# ribB (3,4-dihydroxy-2-butanone 4-phosphate synthase), Pseudomonas putida [Q88QG4]

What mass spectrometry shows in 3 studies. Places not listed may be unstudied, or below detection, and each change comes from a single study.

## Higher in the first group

* CRISPRi PP_0368+PP_0751+PP_0812 vs control strain [Pseudomonas putida KT2440 CRISPRi strains engineered for isoprenol production]: quantified only in 0368+0751+0812 (n=3)
* acetate vs glucose as sole carbon source [rhamnolipid-producing Pseudomonas putida JAG1 (KT2440 derivative) cells grown in M9 mineral medium]: 24× (n=5)

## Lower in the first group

* 0.2 mM NaF vs no NaF in crcB deletion [Pseudomonas putida KT2440 cells in early exponential growth]: 1.7× (n=3)